## Sus scrofa RPL12 (60S ribosomal protein L12)

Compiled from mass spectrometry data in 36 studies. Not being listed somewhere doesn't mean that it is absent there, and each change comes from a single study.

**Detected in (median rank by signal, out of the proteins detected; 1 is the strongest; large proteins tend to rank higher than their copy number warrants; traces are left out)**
• pancreatic ductal organoids — #90 of 8300 (1 study)
• pancreas — #93 of 6500 (2 studies, 35 to 150)
• stomach fundus — #150 of 2400 (1 study)
• jejunum (Sus scrofa domesticus with Porcine epidemic diarrhea virus) — #160 of 1300 (1 study)
• liver — #280 of 3700 (2 studies, 78 to 490)
• airway leukocytes — #230 of 2400 (1 study)
• cecum — #290 of 3500 (1 study)
• jejunum — #190 of 1300 (1 study)
• IPEC-J2 cells — #260 of 2000 (1 study)
• distal colon — #330 of 3200 (1 study)
• IPEC-J2 cells (Sus scrofa with Salmonella enterica) — #290 of 2100 (1 study)
• jejunum — #410 of 3500 (1 study)
• lung — #490 of 4200 (2 studies, 450 to 520)
• stomach pylorus — #420 of 3000 (1 study)
• breast — #360 of 2200 (1 study)
• articular cartilage — #180 of 520 (1 study)
• proximal colon — #480 of 3500 (1 study)
• left atrium — #600 of 5200 (1 study)
• duodenum — #490 of 3500 (1 study)
• ileum — #490 of 3300 (1 study)
• right atrium — #620 of 5200 (1 study)
• right ventricle — #620 of 5000 (1 study)
• left ventricle — #640 of 5000 (1 study)
• fermented sausage (Sus scrofa with Lactococcus lactis) — #410 of 1900 (1 study)
• lung — #500 of 2800 (2 studies, 320 to 680)
• granulosa cells — #600 of 3700 (2 studies, 450 to 750)
• lung upper lobe — #570 of 2900 (1 study)
• peripheral blood mononuclear cells — #560 of 2800 (1 study)
• lung lower lobe — #610 of 3200 (1 study)
• skeletal muscle — #630 of 3000 (1 study)
• heart left ventricle — #680 of 3500 (1 study)
• pituitary gland — #960 of 6400 (1 study)
• glomerulus — #560 of 1400 (1 study)
• kidney — #900 of 3300 (1 study)
• oocytes — #670 of 1700 (1 study)
• vocal fold — #690 of 1600 (1 study)
• anterior pituitary cells — #1400 of 6400 (1 study)
• small intestine submucosa — #640 of 1300 (1 study)
• heart — #860 of 2400 (1 study)
• artery — #850 of 2100 (1 study)
• caudate nucleus — #1300 of 5100 (1 study)
• heart — #690 of 1400 (1 study)
• endometrium — #1300 of 5100 (1 study)
• cerebral cortex — #1500 of 4600 (1 study)

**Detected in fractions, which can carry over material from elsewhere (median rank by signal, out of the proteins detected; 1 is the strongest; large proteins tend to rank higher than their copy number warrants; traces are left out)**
• liver, microsomes — #120 of 1800 (1 study)
• small intestine, extracellular matrix — #79 of 700 (1 study)
• liver, microsomes — #130 of 1600 (1 study)
• stomach, decellularized extracellular matrix — #73 of 310 (1 study)
• small intestine, decellularized extracellular matrix — #84 of 320 (1 study)
• stomach, extracellular matrix — #120 of 560 (1 study)
• breast, decellularized extracellular matrix — #220 of 1300 (1 study)
• gastric parietal cells, stimulation-associated vesicles — #440 of 2400 (1 study)
• gastric parietal cells, tubulovesicles — #470 of 2400 (1 study)
• artery, decellularized extracellular matrix — #580 of 2400 (1 study)